## UBA3 (NEDD8-activating enzyme E1 catalytic subunit) in Equus caballus

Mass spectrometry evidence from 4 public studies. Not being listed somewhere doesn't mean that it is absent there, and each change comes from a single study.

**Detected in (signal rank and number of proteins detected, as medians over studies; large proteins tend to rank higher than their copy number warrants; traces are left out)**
• left atrium [#910 of 3100 (3 studies, 880 to 1700)]
• right atrium [#1400 of 3900 (2 studies, 850 to 1900)]
• left ventricle [#1300 of 3600 (2 studies, 740 to 1900)]
• myofibroblasts [#1400 of 3200 (1 study)]
• right ventricle [#1800 of 4600 (1 study)]